Mus musculus Tnrc6c – Trinucleotide repeat-containing gene 6C protein

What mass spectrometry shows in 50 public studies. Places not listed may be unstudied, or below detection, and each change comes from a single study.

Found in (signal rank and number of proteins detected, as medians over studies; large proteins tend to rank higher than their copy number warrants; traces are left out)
• embryonic cerebral cortex	#2200 of 6200 (2 studies, 1200 to 3300)
• mast cells	#2500 of 6600 (1 study)
• mini-oocytes	#2600 of 6000 (1 study)
• testis	#3200 of 9500 (2 studies, 1100 to 5400)
• round spermatids	#3300 of 7000 (1 study)
• primary neurons	#4100 of 9200 (1 study)
• spermatogonia	#3400 of 5900 (2 studies, 3100 to 3700)
• heart	#3300 of 4900 (1 study)
• brain	#4200 of 7700 (4 studies, 3000 to 7000)
• embryonic stem cells	#3800 of 6500 (2 studies, 3800 to 3900)
• embryo head	#4200 of 7400 (1 study)
• cortical neurons (Mus musculus with West Nile virus)	#3400 of 4800 (1 study)
• cortical neurons	#3900 of 6200 (4 studies, 2900 to 4800)
• cerebral cortex	#4000 of 6300 (1 study)
• spermatocytes	#4500 of 7000 (1 study)
• Th2 cells	#4800 of 7200 (1 study)
• lung	#5600 of 9700 (1 study)
• retina	#5000 of 7300 (3 studies, 3700 to 5300)
• blood progenitor cells	#5300 of 8300 (1 study)
• neuroblastoma tumor	#5400 of 8200 (2 studies, 3800 to 7000)
• glomeruli	#6100 of 9700 (1 study)
• liver	#5800 of 8500 (2 studies, 4400 to 7300)
• kidney	#6900 of 11000 (1 study)

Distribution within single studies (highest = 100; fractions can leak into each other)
• fractions of neural stem cells: cytosol 100, whole 78, nucleus 43

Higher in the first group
• activated vs naive, in primary B cells from mouse lymph nodes: quantified only in Activated control (n=3)
• anti-CD40 + IL-4 (40 h) vs naive, in B cells purified from lymph nodes of adult C57BL/6 mice: 1.8-fold (n=3)
• late G1 (high phospho-Rb) vs G0/early G1 (low phospho-Rb), in activated OT-1 CD8 T cells expanded in culture from mouse lymph nodes, fixed and sorted by cell cycle phase: 1.9-fold (n=3)
• 48 h vs 0 h, in mouse embryonic stem cell-derived gastruloids: 1.8-fold (n=3)
• 72 h vs 0 h, in mouse embryonic stem cell-derived gastruloids: 2.1-fold (n=3)
• 96 h vs 0 h, in mouse embryonic stem cell-derived gastruloids: 2.2-fold (n=3)
• 120 h vs 0 h, in mouse embryonic stem cell-derived gastruloids: 2-fold (n=3)
• Lrrc58 siRNA B vs scramble siRNA, in primary hepatocytes isolated from mouse liver, cultured: 1.7-fold (n=5)
• wild-type Citrobacter rodentium infection vs uninfected, in intestinal epithelial cells isolated from the colon of mice: 1.6-fold (n=2)
• early pachytene vs zygotene spermatocytes, in sorted male germ cells from mouse testis: 1.5-fold (n=3)

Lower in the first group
• TLR9 ligand added vs none, in wild-type B cells stimulated with anti-IgM and anti-CD40, in splenic CD23+ B cells from mice, purified and stimulated in vitro: 1.3-fold (n=4)
• TLR9 ligand added vs none, in Rock1 knockout B cells stimulated with anti-IgM and anti-CD40, in splenic CD23+ B cells from mice, purified and stimulated in vitro: 1.5-fold (n=4)
• IL-4 and IL-33 vs untreated, in cultured primary mouse mast cells: 1.6-fold (n=4)
• IgE, IL-4 and IL-33 vs untreated, in cultured primary mouse mast cells: 2-fold (n=4)

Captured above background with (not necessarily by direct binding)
• Myc-BirA*-TRIM9 deltaRING pull-down vs Myc-BirA* alone, in streptavidin pull-downs of biotinylated proteins from cultured mouse embryonic cortical neurons: 2.8-fold (n=2)
• Myc-BirA*-TRIM67 deltaRING pull-down vs Myc-BirA* alone, in streptavidin pull-downs of biotinylated proteins from cultured mouse embryonic cortical neurons: 4.3-fold (n=2)
• APEX2-CDK3 proximity labeling vs control AAV, in biotin-phenol proximity-labeled streptavidin pull-downs from AAV-infected primary mouse cortical neurons: 3.5-fold (n=3)
• BirA*-Roquin-1 pull-down vs BirA* alone, in streptavidin pull-downs of BirA*-fusion proximity labeling in mouse embryonic fibroblasts (MEFs): 72-fold (n=4)
• FLAG-Eif4a2 isoform 1 pull-down vs empty FLAG vector, in anti-FLAG pull-downs from Eif4a2-knockout mouse embryonic stem cells: quantified only in Eif4a2 iso1 (n=3)
• tagged Ago2 pull-down vs untagged control, in anti-FLAG immunoprecipitates from mouse embryonic stem cells: quantified only in Ago2 bait (n=3)
• Homer1 intrabody-TurboID vs control TurboID, in biotinylated proteins captured from hippocampal CA1 pyramidal neurons of mice: 4.9-fold (n=4)
• BirA*-LPP proximity labelling vs BirA* alone, in streptavidin pull-downs of biotinylated proteins from mouse im-PSC-C2 pancreatic fibroblasts: quantified only in LPP bait (n=3)
• BirA*-TRIP6 proximity labelling vs BirA* alone, in streptavidin pull-downs of biotinylated proteins from mouse im-PSC-C2 pancreatic fibroblasts: quantified only in TRIP6 bait (n=3)
• wild-type SFPQ pull-down vs empty vector, in co-immunoprecipitations from mouse N2A cells expressing HA-tagged human SFPQ variants or empty vector: 3.7-fold (n=4)
• altSFPQ pull-down vs empty vector, in co-immunoprecipitations from mouse N2A cells expressing HA-tagged human SFPQ variants or empty vector: 4-fold (n=4)
• NLS-truncated SFPQ pull-down vs empty vector, in co-immunoprecipitations from mouse N2A cells expressing HA-tagged human SFPQ variants or empty vector: 4.1-fold (n=4)
• wild-type SFPQ pull-down vs empty vector, both under oxidative stress, in co-immunoprecipitations from mouse N2A cells expressing HA-tagged human SFPQ variants or empty vector: 2.5-fold (n=4); this study has 2 more such comparisons
• TurboID-TTP pull-down vs TurboID alone, both after LPS for 4 h, in streptavidin pull-downs of biotinylated proteins from mouse RAW264.7 macrophage cells expressing TurboID: 11-fold (n=3)
• TurboID-TTP pull-down vs TurboID alone, both after epoxomicin for 4 h, in streptavidin pull-downs of biotinylated proteins from mouse RAW264.7 macrophage cells expressing TurboID: 2.3-fold (n=3)

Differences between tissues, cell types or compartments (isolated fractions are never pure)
• nucleus vs cytosol, in mouse neural stem cells: 2.1-fold lower (n=4)

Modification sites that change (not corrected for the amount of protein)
• S465 phosphorylation (Q3UHC0): TrkC D240A;D242A knock-in vs wild type, in cortex of 4-6 week-old mice: 1.4-fold lower (n=4)
• S568 phosphorylation (Q3UHC0): 4OHT induction of cRAF-ErT2 (2 h) vs non-induced, both with DMSO, in Erk1-knockout, Erk2-null mouse embryonic stem cells expressing analogue-sensitive Erk2 Q103A and inducible cRAF-ErT2: 2-fold higher (n=3)
• S568 phosphorylation (Q3UHC0): 1-NM-PP1 vs DMSO pretreatment, both with 4OHT induction, in Erk1-knockout, Erk2-null mouse embryonic stem cells expressing analogue-sensitive Erk2 Q103A and inducible cRAF-ErT2: 1.8-fold lower (n=3)
• T776 phosphorylation (Q3UHC0): dexamethasone vs untreated, both unstimulated, in mouse 3T3-L1 adipocytes differentiated in culture: 1.5-fold higher (n=4)
• T776 phosphorylation (Q3UHC0): JAK2 V617F vs wild-type JAK2, both untreated, in mouse Ba/F3 pro-B cells expressing JAK2: 2-fold lower (n=4)
• T776 phosphorylation (Q3UHC0): 4OHT induction of cRAF-ErT2 (2 h) vs non-induced, both with DMSO, in Erk1-knockout, Erk2-null mouse embryonic stem cells expressing analogue-sensitive Erk2 Q103A and inducible cRAF-ErT2: 2.1-fold lower (n=3)
• T776 phosphorylation (Q3UHC0): 1-NM-PP1 vs DMSO pretreatment, both with 4OHT induction, in Erk1-knockout, Erk2-null mouse embryonic stem cells expressing analogue-sensitive Erk2 Q103A and inducible cRAF-ErT2: 1.6-fold higher (n=3)